Homo sapiens Keratinocyte-associated transmembrane protein 2 (KCT2)

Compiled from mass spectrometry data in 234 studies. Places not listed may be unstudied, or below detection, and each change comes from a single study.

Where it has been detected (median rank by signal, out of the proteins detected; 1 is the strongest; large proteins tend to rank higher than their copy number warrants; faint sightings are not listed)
urine  #420 of 1500 (3 studies, 300 to 990)
prostate cancer organoids  #1800 of 7100 (1 study)
BeWo b30 cells  #1300 of 3400 (1 study)
articular chondrocytes  #2200 of 7200 (1 study)
JHOC-5 cells  #2100 of 6900 (2 studies, 2000 to 2300)
KURAMOCHI cells  #2000 of 5100 (1 study)
induced hepatocytes  #2300 of 5900 (1 study)
Flp-In 293 cells  #2600 of 7700 (1 study)
MV4-11 cells  #2700 of 7400 (3 studies, 2500 to 5800)
hESC-derived organoids  #2600 of 7200 (1 study)
N/TERT-1 keratinocytes  #2700 of 6900 (1 study)
IMR-90 cells  #2800 of 7500 (1 study)
dermal fibroblasts  #2800 of 7500 (2 studies, 2600 to 3100)
HMC3 cells  #2900 of 8100 (2 studies, 1700 to 4200)
Flp-In T-REx 293 cells  #3000 of 8300 (1 study)
Caco-2 cells (Homo sapiens with Severe acute respiratory syndrome coronavirus 2)  #2300 of 4500 (1 study)
OVSAHO cells  #2500 of 5000 (1 study)
T-REx-293 cells  #3400 of 8900 (1 study)
SK-MEL-2 cells  #2900 of 6600 (1 study)
MelJuSo cells  #3000 of 6700 (1 study)
melanoma cells  #3200 of 7400 (1 study)
AGS cells  #2700 of 5300 (3 studies, 2700 to 4400)
HepG2 cells  #3300 of 7700 (13 studies, middle half 2300 to 3700)
Calu-3 cells (Homo sapiens with Severe acute respiratory syndrome coronavirus 2)  #3300 of 7500 (2 studies, 2000 to 4600)
LNCaP cells  #3200 of 6600 (3 studies, 3100 to 4100)
U2OS cells  #3500 of 8000 (5 studies, 2400 to 4900)
22Rv1 cells  #3000 of 5800 (2 studies, 1900 to 4100)
HEK293 Flp-In cells  #3700 of 8400 (1 study)
K029A cells  #3300 of 6600 (1 study)
Huh7 cells  #3600 of 7800 (6 studies, 2100 to 5200)
Calu-3 cells  #3500 of 7400 (2 studies, 1900 to 5100)
OV231 cells  #3400 of 7200 (1 study)
pluripotent stem cells  #3000 of 5600 (1 study)
IGROV1 cells  #3000 of 5200 (1 study)
A375 cells  #3400 of 6800 (3 studies, 2700 to 3600)
EA.hy926 cells  #3700 of 7900 (2 studies, 2900 to 4400)
bile duct  #2800 of 4600 (1 study)
iPSC-derived astrocytes  #3500 of 6900 (2 studies, 3200 to 3900)
CaOV3 cells  #3000 of 5000 (1 study)
T47D cells  #3300 of 5900 (1 study)
MCF-7 cells  #3800 of 7700 (8 studies, middle half 3400 to 4600)
OVCAR-3 cells  #4100 of 8700 (2 studies, 2700 to 5500)
Ewing sarcoma cells  #3800 of 7300 (1 study)
induced pluripotent stem cells  #3900 of 7900 (8 studies, middle half 3500 to 4700)
SK-OV-3 cells  #3100 of 4900 (1 study)
LPS141 cells  #3600 of 6600 (1 study)
HEK293 cells  #3800 of 7400 (18 studies, middle half 3200 to 4500)
iPSC-derived cardiomyocytes  #4200 of 8800 (2 studies)
MCF10A cells  #3800 of 7200 (3 studies, 2200 to 5100)
RCC4 cells  #3600 of 6300 (1 study)
A2780 cells  #3600 of 6300 (2 studies, 2900 to 4300)
EGI-1 cells  #3500 of 5800 (1 study)
fibroblasts  #3900 of 7500 (2 studies, 2900 to 5000)
AC16 cells  #3700 of 6500 (2 studies, 3200 to 4300)
HEK293T cells  #3900 of 7200 (12 studies, middle half 3300 to 4400)
A431 cells  #4100 of 8000 (2 studies, 3600 to 4600)
neural stem cells  #4200 of 8400 (2 studies, 3800 to 4600)
HBEC3-KT cells  #3200 of 4600 (1 study)
MDA-MB-231 cells  #4500 of 9300 (5 studies, 2300 to 6500)
HAP1 cells  #4000 of 7100 (7 studies, 3300 to 4400)
blastocyst  #3600 of 5800 (1 study)
GP2d cells  #3900 of 6700 (1 study)
A375R cells  #3600 of 5600 (1 study)
HT-29 cells  #4600 of 9400 (2 studies, 3900 to 5400)
NCI-H1975 cells  #4300 of 7900 (1 study)
prostate cancer cells  #4400 of 8400 (2 studies)
PNT1A cells  #3500 of 5300 (1 study)
A549 cells  #4400 of 8200 (6 studies, 1400 to 5100)
PC-3 cells  #4100 of 7200 (4 studies, 3200 to 4500)
mesangial cells  #4100 of 6800 (1 study)
K562 cells  #4300 of 7600 (4 studies, 2900 to 5100)
cholangiocytes  #4300 of 7500 (1 study)
SK-MEL-28 cells  #5200 of 11000 (1 study)
SW480 cells  #4200 of 6900 (5 studies, 2700 to 5100)
SK-N-BE(2) cells  #4400 of 7600 (1 study)
BLM cells  #4500 of 7700 (1 study)
MIA PaCa-2 cells  #4300 of 7000 (3 studies, 3400 to 4300)
Hs 578T cells  #3900 of 5800 (1 study)
1321N1 cells  #5300 of 11000 (1 study)
DLD-1 cells  #5000 of 9300 (2 studies, 4800 to 5100)
NCI-H660 cells  #5000 of 9500 (1 study)
cerebral organoids  #4500 of 7700 (2 studies, 3700 to 5300)
HPAC cells  #4100 of 6100 (1 study)
MDA-MB-468 cells  #5400 of 11000 (1 study)
GAMG cells  #4500 of 7400 (1 study)
HCT116 cells  #4500 of 7400 (5 studies, 3800 to 6400)
H1299 cells  #4600 of 7500 (2 studies, 4400 to 4800)
CD4+ T cells  #4600 of 7700 (1 study)
retinal pigment epithelium  #4500 of 7100 (1 study)
KM12SM cells  #4400 of 6700 (1 study)
ARPE-19 cells  #4400 of 6600 (2 studies, 3200 to 5500)
DU145 cells  #4200 of 6000 (1 study)
lentoid bodies  #5100 of 8700 (1 study)
hepatic stellate cells  #4400 of 6400 (1 study)
induced neurons  #4800 of 7600 (1 study)
LS1034 cells  #4900 of 7900 (1 study)
proximal tubular epithelial cells  #4400 of 6400 (1 study)
mesenchymal stem cells  #4300 of 6300 (1 study)
SH-SY5Y cells  #4400 of 6300 (3 studies, 3700 to 6500)
OV81.2 cells  #4700 of 7200 (1 study)
SK-MEL-147 cells  #4900 of 8000 (1 study)
SW620 cells  #4600 of 6800 (1 study)
MCF7 and T47D cells  #4800 of 7400 (1 study)
PSN1 cells  #5300 of 8900 (1 study)
NCI-H2030 cells  #5000 of 7900 (1 study)
HT-1080 cells  #5200 of 8500 (2 studies, 5100 to 5300)
iPSC-derived macrophages  #5500 of 9100 (1 study)
EBC-1 cells  #4900 of 7100 (1 study)
PANC-1 cells  #5100 of 7800 (3 studies, 3200 to 5600)
fibroblasts (Homo sapiens with Murine respirovirus)  #5000 of 7300 (1 study)
QBI-293 cells  #4900 of 7000 (1 study)
WM239A cells  #4900 of 7100 (1 study)
ovarian tumor  #5600 of 8900 (1 study)
H441 cells  #5200 of 7600 (1 study)
cultured cancer cells  #5500 of 8300 (1 study)
Merkel cell carcinoma xenograft tumor (Homo sapiens with Mus musculus)  #7400 of 11000 (1 study)

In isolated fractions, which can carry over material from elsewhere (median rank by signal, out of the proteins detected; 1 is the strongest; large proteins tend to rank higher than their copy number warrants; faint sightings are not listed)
A549 cells, late endosomes (Homo sapiens with Influenza A virus)  #830 of 7200 (1 study)
A549 cells, early endosomes (Homo sapiens with Influenza A virus)  #860 of 7400 (1 study)
HEK293T cells, lysosomes  #570 of 2700 (1 study)
ARPE-19 cells, late endosomes  #590 of 2400 (1 study)
HEK293T cells, REEP5-positive ER membrane vesicles  #820 of 3700 (1 study)
K562 cells, lysosomal insoluble fraction  #830 of 3600 (1 study)
ARPE-19 cells, early endosomes  #740 of 2600 (1 study)
K562 cells, lysosomes  #960 of 3700 (1 study)
IMR-90 cells, insoluble fraction  #1800 of 7300 (1 study)
HEK293T cells, microsomes  #1900 of 6400 (1 study)

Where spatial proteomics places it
golgi apparatus  SGBS adipocytes

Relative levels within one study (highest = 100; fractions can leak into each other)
central nervous system cancer cell lines 100, prostate cancer cell lines 98, upper aerodigestive tract cancer cell lines 92, pancreas cancer cell lines 88, down to haematopoietic and lymphoid cancer cell lines 18
BT-549 cells 100, HCC1187 cells 96, HCC1569 cells 94, HCC1937 cells 53, down to SK-BR-3 cells 29
SUM185PE cells 100, MDA-MB-468 cells 75, HCC1937 cells 72, BT-549 cells 66, down to HCC1599 cells 38
697 cells 100, COG-LL-317 cells 96, KARPAS-45 cells 74, NALM-16 cells 70, down to Kasumi-10 cells 26
Huh7 cells 100, SNU-387 cells 95, HLE cells 85, HepG2 cells 82, down to Hep3B cells 19
A431 cells 100, MCF7 cells 88, SK-MEL-2 cells 80, LPS141 cells 72, down to Jurkat cells 12
PH5CM-LTb1 cells 100, Huh7 cells 67, SNU-387 cells 64, HLE cells 57, down to Hep3B cells 13
KURAMOCHI cells 100, JHOC-5 cells 79, OVSAHO cells 64, CaOV3 cells 52, down to ES-2 cells 13
fractions of HEK293T cells: REEP5-positive ER membrane vesicles 100, microsomes 49, whole 13
fractions of HEK293T cells: SEC61b-positive ER membrane vesicles 100, microsomes 72, whole 20
fractions of MDA-MB-231 cells: blebbisomes 100, small extracellular vesicles 86, motile vesicles 38, large extracellular vesicles 30

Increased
CR-1-31-B (10 nM, 36 h) vs DMSO, in human A375 melanoma cells: 2.5× (n=4)
influenza A virus infection (18 h) vs mock, in human A549 cells: 2.1× (n=3)
STM METTL3 inhibitor vs DMSO, in cultured human cells: 1.8× (n=4)
chloroquine vs untreated, in human Hap1 cells: 2.1× (n=2)
chloroquine vs untreated, both DDI2 knockout, in human Hap1 cells: 1.7× (n=2)
gefitinib-resistant HCC827/GR vs parental HCC827, in human HCC827 lung adenocarcinoma cells: 2.1× (n=3)
chronic heat stress 39 °C for 1 day vs 37 °C, wild type, in human HEK293T cells: 2.3× (n=3)
chronic heat stress 39 °C for 4 days vs 37 °C, wild type, in human HEK293T cells: 2.3× (n=3)
chronic heat stress 39 °C for 4 days vs 37 °C, Hsp90α knockout, in human HEK293T cells: 2.2× (n=3)
TSPAN3 overexpression vs CD63 overexpression, in extracellular vesicles from human HEK-293T cells: 2.2× (n=3)
miR-34a vs negative control siRNA, in human HEK293T cells: 1.3× (n=5)
cysteine-free medium vs complete medium (24 h), in human HEK293T cells: 2.5× (n=4)
MG132 vs DMSO in cysteine-free medium, in human HEK293T cells: 1.7× (n=4)
MLN4924 vs DMSO in cysteine-free medium, in human HEK293T cells: 1.9× (n=4)
MG132 (from 2 h after infection) vs no MG132, in vaccinia virus infection at 12 h, in human HFFF-TERT fibroblasts: 1.5× (n=3)
vaccinia virus infection (18 h) vs mock, in human HFFF-TERT fibroblasts, cell-surface glycoprotein enrichment: 4.1× (n=2)
RSL3 vs vehicle (DMSO), in human HT-1080 fibrosarcoma cells: 1.7× (n=3)
10 mM FAC vs untreated, in human Huh7 hepatoma cells: 1.9× (n=4)
10 mM FAC with copper vs untreated, in human Huh7 hepatoma cells: 1.7× (n=4)
induced hepatocytes vs iPSCs, both control, in induced hepatocytes differentiated from human iPSCs in culture vs human induced pluripotent stem cells: 2× (n=5)
day 17 of differentiation vs day 0, in human induced pluripotent stem cells differentiated into keratinocytes in culture: 3.2× (n=5)
day 11 of differentiation vs day 0 iPSCs, in human Ff-I01 iPSCs differentiated into hepatocyte-like cells in 2D culture: 1.7× (n=3)
day 13 of differentiation vs day 0 iPSCs, in human Ff-I01 iPSCs differentiated into hepatocyte-like cells in 2D culture: 3.3× (n=3)
day 17 of differentiation vs day 0 iPSCs, in human Ff-I01 iPSCs differentiated into hepatocyte-like cells in 2D culture: 8.5× (n=2)
day 21 of differentiation vs day 0 iPSCs, in human Ff-I01 iPSCs differentiated into hepatocyte-like cells in 2D culture: 5.3× (n=3)
MYLIP knockdown vs non-targeting control, in lysosomes isolated by Lyso-IP from human K562 CRISPRi cells (total lysosomal extract): 1.3× (n=3)
ATP6V1E1 knockdown vs non-targeting control, in lysosomes isolated by Lyso-IP from human K562 CRISPRi cells (total lysosomal extract): 2.9× (n=3)
A-83-01 vs no inhibitor, both with TGFb, in human LX2 hepatic stellate cells: 1.6× (n=3)
25% cell-free amniotic fluid vs none, both with TGFb, in human LX2 hepatic stellate cells: 1.6× (n=3)
PLXNB2 siRNA knockdown vs control siRNA, both as clusters, in human MDA-MB-231 breast cancer cells: 2.5× (n=3)
cisplatin-resistant vs cisplatin-sensitive, in human MDA-MB-231 triple-negative breast cancer cells: 2.1× (n=3)
palbociclib (7 days) vs DMSO, in serum-containing medium, in human MDA-MB-231 breast cancer cells: 2.4× (n=2)
wild-type FLI1 overexpression vs empty vector, in human MEG-01 megakaryoblastic cells: 1.5× (n=4)
DOT1L inhibitor plus EZH2 inhibitor vs DMSO, in human OCI-Ly18 diffuse large B cell lymphoma cells: 1.6× (n=4)
RMC-7977 (168 h) vs DMSO, in human PANC-1 pancreatic cancer cells: 1.5× (n=3)
FT671 vs DMSO, undifferentiated, in human SH-SY5Y neuroblastoma cells: 1.9× (n=3)
chloroquine vs untreated, in small extracellular vesicles from human triple-negative breast cancer cells: 1.8× (n=3)
chloroquine vs untreated, both in MAP1LC3B knockout, in small extracellular vesicles from human triple-negative breast cancer cells: 1.8× (n=2)
1 nM R1881 for 28 h vs DMSO, in human VCaP prostate cancer cells after 2 days in hormone-deprived medium: 1.7× (n=3)
etoposide-resistant WERI-ETOR vs parental WERI-RB1, in human WERI-RB1 retinoblastoma cells: 2.8× (n=5)

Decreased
22Rv1 prostate cancer cells vs benign RWPE-1 cells, both in MEM, in human 22Rv1 prostate cancer cells vs human RWPE-1 benign prostate epithelial cells: 1.6× (n=3)
A. baumannii outer membrane vesicles (100 μg/ml, 3 h) vs PBS, in human A549 lung epithelial cells: 2.2× (n=5)
osteogenic induction for 14 days vs growth medium (day 0), control shRNA cells, in human ASC/TERT1 adipose-derived mesenchymal stem cells carrying a control shRNA vector: 2.1× (n=3)
SARS-CoV-2 infection (24 h) vs mock, in human Calu-3 cells: 1.7× (n=3)
doxycycline-induced EWSR1-ERG knockdown vs untreated, in human CHLA-25 Ewing sarcoma cells with doxycycline-inducible EWSR1-ERG shRNA: 2.3× (n=3)
Torin plus CK2 inhibitor vs Torin alone, in cultured human cells (FamC set): 1.3× (n=4)
embryoid bodies vs iPSCs, in embryoid bodies differentiated from human hi12 iPSCs vs human hi12 induced pluripotent stem cells: 1.4× (n=3)
embryoid body differentiation vs undifferentiated stem cells, in embryoid bodies differentiated from human HS980 embryonic stem cells vs human HS980 embryonic stem cells: 1.5× (n=3)
HSV-1 infection 72 h vs 0 h, in human gingival fibroblasts cultured in vitro: 1.5× (n=3)
ATP5MG-tFT expression vs no fusion protein, in human HEK293 Flp-In T-REx cells: quantified only in no fusion (n=4)
ILE-Deg-tFT expression vs no fusion protein, in human HEK293 Flp-In T-REx cells: quantified only in no fusion (n=4)
BI03058451 (1 µM, 24 h) vs DMSO, in human HEK293 cells: 1.5× (n=3)
cycloheximide (100 µg/ml, 24 h) vs DMSO, in human HEK293 cells: 1.4× (n=3)
CC-885 (1 µM, 24 h) vs DMSO, in human HEK293 cells: 1.5× (n=3)
hypoxia (1% O2, 1 week) vs normoxia (21% O2), in human HEK293 wild-type cells: 1.8× (n=3)
MLN4924 (2 µM, 24 h) vs DMSO, in human HEK293T cells: 1.5× (n=3)
TSPAN2 overexpression vs CD63 overexpression, in extracellular vesicles from human HEK-293T cells: quantified only in CD63 (n=3)
diclofenac vs DMSO vehicle, in human HepG2 hepatoma cells: 1.6× (n=3)
Inflachromene (5 days) vs untreated, in proliferative early-passage human IMR90 lung fibroblasts: 1.9× (n=3)
day 2 vs day 0 of neuronal differentiation, in H9 human embryonic stem cells differentiating into induced neurons by NGN2 induction: 1.4× (n=2)
day 4 vs day 0 of neuronal differentiation, in H9 human embryonic stem cells differentiating into induced neurons by NGN2 induction: 2.7× (n=2)
day 6 vs day 0 of neuronal differentiation, in H9 human embryonic stem cells differentiating into induced neurons by NGN2 induction: 2.8× (n=2)
day 8 vs day 0 of neuronal differentiation, in H9 human embryonic stem cells differentiating into induced neurons by NGN2 induction: 2.7× (n=2); this study has 2 more such comparisons
day 7 of neuronal induction vs undifferentiated iPSCs, in human iPSC-derived cells carrying doxycycline-inducible NGN2, cultured feeder-free: 1.8× (n=3)
day 14 of neuronal induction vs undifferentiated iPSCs, in human iPSC-derived cells carrying doxycycline-inducible NGN2, cultured feeder-free: 1.7× (n=3)
day 3 of neuronal differentiation vs undifferentiated iPSCs, in human KOLF2.1J iPSCs differentiated into neurons in culture: 2.4× (n=5)
day 7 of neuronal differentiation vs undifferentiated iPSCs, in human KOLF2.1J iPSCs differentiated into neurons in culture: 2.6× (n=5)
day 10 of neuronal differentiation vs undifferentiated iPSCs, in human KOLF2.1J iPSCs differentiated into neurons in culture: 6× (n=5)
day 14 of neuronal differentiation vs undifferentiated iPSCs, in human KOLF2.1J iPSCs differentiated into neurons in culture: 3.9× (n=5)
day 21 of neuronal differentiation vs undifferentiated iPSCs, in human KOLF2.1J iPSCs differentiated into neurons in culture: 5.2× (n=5)
day 4 of differentiation vs day 0 iPSCs, in human Ff-I01 iPSCs differentiated into hepatocyte-like cells in 2D culture: 2.2× (n=2)
day 9 of differentiation vs day 0 iPSCs, in human Ff-I01 iPSCs differentiated into hepatocyte-like cells in 2D culture: 1.4× (n=3)
MALAT1 knockdown vs negative control, in human LM3 hepatocellular carcinoma cells: quantified only in control (n=3)
PC3 prostate cancer cells vs benign RWPE-1 cells, both in MEM, in human PC3 prostate cancer cells vs human RWPE-1 benign prostate epithelial cells: 1.7× (n=3)
compound T (48 h) vs DMSO, in human PC3 cells: 1.7× (n=3)
doxycycline-induced EWSR1-FLI1 knockdown vs untreated, in human RD-ES Ewing sarcoma cells with doxycycline-inducible EWSR1-FLI1 shRNA: 2.1× (n=3)
KSFM vs MEM culture medium in RWPE-1 cells, in human RWPE-1 benign prostate epithelial cells: 1.6× (n=3)
rosiglitazone vs DMSO (4 days), in in vitro differentiated human SGBS adipocytes: 2.7× (n=4)
10 µM TBBPA vs DMSO (4 days), in in vitro differentiated human SGBS adipocytes: 1.9× (n=4)
10 µM TBBPS vs DMSO (4 days), in in vitro differentiated human SGBS adipocytes: 1.9× (n=4)
rosiglitazone vs DMSO (8 days), in in vitro differentiated human SGBS adipocytes: 1.6× (n=3)
SW620 vs SW480 cells, in human SW620 colorectal adenocarcinoma cells vs human SW480 colorectal adenocarcinoma cells: 1.3× (n=3)
doxycycline-induced EWSR1-FLI1 knockdown vs untreated, in human TC-32 Ewing sarcoma cells with doxycycline-inducible EWSR1-FLI1 shRNA: 1.5× (n=3)
TBXT-inhibiting DARPin D4 vs control DARPin E3_5, both with IGFBP3 knockout, in human UM-Chor1 chordoma cells expressing Cas9: 1.8× (n=3)

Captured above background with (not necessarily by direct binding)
StcE E447D pull-down vs unenriched lysate, in StcE E447D mucin pull-downs from human Capan-2 pancreatic cancer cell lysate vs human Capan-2 pancreatic cancer cell lysate: 16000× (n=3)
EGFP-MAST1 truncation mast27 pull-down vs EGFP alone, in GFP-Trap pull-downs from human HEK293 cells overexpressing EGFP-tagged constructs: quantified only in MAST1 trunc 27 (n=3)
EGFP-MAST1 truncation mast116 pull-down vs EGFP alone, in GFP-Trap pull-downs from human HEK293 cells overexpressing EGFP-tagged constructs: quantified only in MAST1 trunc 116 (n=3)
EGFP-MAST1 truncation mast168 pull-down vs EGFP alone, in GFP-Trap pull-downs from human HEK293 cells overexpressing EGFP-tagged constructs: quantified only in MAST1 trunc 168 (n=3)
TurboID-NUDT5 vs TurboID-GFP, in streptavidin pull-downs from human HEK293 Flp-In cells expressing doxycycline-induced TurboID-NUDT5, grown with adenosine and biotin vs streptavidin pull-downs from human HEK293 Flp-In cells expressing doxycycline-induced TurboID-GFP, grown with adenosine and biotin: 2.2× (n=3)
wild-type envelope pull-down vs control pull-down, in anti-FLAG pull-downs from human Huh7 cells expressing FLAG-tagged dengue virus envelope protein: quantified only in Huh7 WT E (n=3)
E273T envelope pull-down vs control pull-down, in anti-FLAG pull-downs from human Huh7 cells expressing FLAG-tagged dengue virus envelope protein: quantified only in Huh7 E273T (n=3)
StcE E447D pull-down vs unenriched lysate, in StcE E447D mucin pull-downs from human K562 leukemia cell lysate vs human K562 leukemia cell lysate: 710× (n=3)
Ac4GalNAz-labelled pull-down vs vehicle (DMSO) pull-down, in streptavidin pull-downs of newly synthesized extracellular matrix proteins from human NCI-H358 lung carcinoma cells grown in decellularized rat lung scaffolds: quantified only in scaffold Ac4GalNAz (n=3)
StcE E447D pull-down vs unenriched lysate, in StcE E447D mucin pull-downs from human OVCAR-3 ovarian cancer cell lysate vs human OVCAR-3 ovarian cancer cell lysate: 2900× (n=3)
probe 2 vs Navtemadlin alone without probe, in streptavidin-enriched proteins from human SJSA-1 cells photo-crosslinked with clickable probes: quantified only in Probe 2 (n=4)
OP-1 probe (10 µM) vs null probe (20 µM), in biotin-azide Neutravidin pull-downs of photo-crosslinked probe-labelled proteins from human SJSA-1 cells: quantified only in OP-1 probe (n=4)
StcE E447D pull-down vs unenriched lysate, in StcE E447D mucin pull-downs from human SK-BR-3 breast cancer cell lysate vs human SK-BR-3 breast cancer cell lysate: 38× (n=3)

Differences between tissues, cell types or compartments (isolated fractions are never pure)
microsomes vs cell lysate, in human HEK293T cells expressing cleavable epitope-tagged REEP5: 3.2× higher (n=3)
KURAMOCHI vs NIHOVCAR3 cells, in Homo sapiens: 2.6× higher (n=6)
KURAMOCHI vs CAOV3 cells, in Homo sapiens: 1.9× higher (n=6)
MoVes vs small EVs, in extracellular vesicles from human MDA-MB-231 breast cancer cells: 2.1× lower (n=3)

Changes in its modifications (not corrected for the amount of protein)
K239 ubiquitination (GlyGly-Lys) (Q8NC54): SARS-CoV-2 infection (24 h) vs mock, in human A549-ACE2 cells: 2.7× higher (n=4)
K239 ubiquitination (diGly remnant on lysine) (Q8NC54): CCNF knockout vs wild type, in human SH-SY5Y cells: 1.5× higher (n=4)
Y243 tyrosine phosphorylation (Q8NC54): CSK inhibitor (120 min) vs DMSO, in human HBL1 B-cell lymphoma cells: 2.7× higher (n=3)
Y263 phosphorylation (Q8NC54): imatinib-resistant ImR vs parental K562, both drug-free, in human K562 chronic myeloid leukemia cells and their imatinib-resistant derivative ImR: 3.4× higher (n=4)